# rap1b, Ras-related protein Rap-1b, Xenopus tropicalis

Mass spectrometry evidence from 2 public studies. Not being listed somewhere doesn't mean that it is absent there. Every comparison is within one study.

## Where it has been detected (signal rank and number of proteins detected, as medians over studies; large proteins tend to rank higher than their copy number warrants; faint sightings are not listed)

embryo: no. 890 of 1900 (1 study)
back skin: no. 1000 of 2100 (1 study)
toe tip: no. 1400 of 2300 (1 study)

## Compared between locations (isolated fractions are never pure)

clawless outer toe tips vs back skin [Xenopus tropicalis]: 2.3x lower (n=3)